Danio rerio smyd1a SET and MYND domain-containing 1a

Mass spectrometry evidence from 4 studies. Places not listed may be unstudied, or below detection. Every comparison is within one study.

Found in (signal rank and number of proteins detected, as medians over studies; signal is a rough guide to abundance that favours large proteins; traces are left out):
larval trunk [no. 450 of 5700 (1 study)]
larva [no. 810 of 3700 (2 studies, 520 to 1100)]
embryo [no. 1200 of 7700 (1 study)]